Sus scrofa HMGCS2 (Hydroxymethylglutaryl-CoA synthase, mitochondrial) [O02734]

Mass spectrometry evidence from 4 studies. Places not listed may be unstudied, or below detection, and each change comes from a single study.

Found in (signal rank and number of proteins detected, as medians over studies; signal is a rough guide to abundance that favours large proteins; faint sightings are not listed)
  liver; no. 320 of 1500 (1 study)
  liver; no. 480 of 1900 (1 study)
  proximal colon; no. 1200 of 3500 (1 study)
  distal colon; no. 1500 of 3200 (1 study)

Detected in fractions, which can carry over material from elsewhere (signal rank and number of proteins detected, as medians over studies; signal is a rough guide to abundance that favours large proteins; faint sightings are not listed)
  liver, microsomes; no. 440 of 1600 (1 study)

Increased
  liver of two-year-old female pigs; MIDY (mutant INS gene induced diabetes) vs wild type: 6.2x (n=4)